== Erythrocyte membrane protein band 4.1 like 2 (EPB41L2), Macaca mulatta ==

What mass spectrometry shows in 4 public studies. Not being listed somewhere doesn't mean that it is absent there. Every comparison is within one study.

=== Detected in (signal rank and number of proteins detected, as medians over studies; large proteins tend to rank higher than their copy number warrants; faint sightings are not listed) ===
- ovary; #280 of 4400 (1 study)
- hypothalamus; #430 of 6100 (1 study)
- frontal pole; #550 of 6000 (1 study)
- supramarginal gyrus; #560 of 6200 (1 study)
- superior temporal gyrus; #590 of 6000 (1 study)
- aortic arch; #540 of 4800 (1 study)
- spleen; #640 of 6400 (1 study)
- lung; #630 of 6200 (1 study)
- hippocampus; #690 of 5800 (1 study)
- uterus; #660 of 4800 (1 study)
- fallopian tube; #880 of 6400 (1 study)
- carotid artery; #930 of 4500 (1 study)
- kidney; #1100 of 5900 (1 study)
- dorsolateral prefrontal cortex; #480 of 1100 (1 study)
- ileocecum; #1100 of 5300 (1 study)
- adrenal gland; #1300 of 7100 (1 study)
- thyroid gland; #1200 of 5000 (1 study)
- entorhinal cortex; #610 of 1300 (1 study)
- primary visual cortex; #600 of 1200 (1 study)
- duodenum; #1300 of 5900 (1 study)
- thymus; #1400 of 6800 (1 study)
- stomach; #1400 of 6600 (1 study)
- pituitary gland; #1500 of 7200 (1 study)
- femoral artery; #1100 of 3500 (1 study)
- femoral vein; #1200 of 3300 (1 study)
- facial skin; #1400 of 3400 (1 study)
- pancreas; #1900 of 5300 (1 study)
- heart; #1800 of 3300 (1 study)
- liver; #2300 of 4900 (1 study)

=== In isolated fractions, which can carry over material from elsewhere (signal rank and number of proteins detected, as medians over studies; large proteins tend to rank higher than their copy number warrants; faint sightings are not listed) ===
- lens nucleus, water-insoluble fraction; #53 of 270 (1 study)
- prefrontal cortex, heat-stable fraction; #310 of 1200 (1 study)

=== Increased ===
- lens nucleus of female rhesus macaques; water-insoluble vs water-soluble fraction, young: 6.6x (n=4)
- lens nucleus of female rhesus macaques; water-insoluble vs water-soluble fraction, old: 9x (n=4)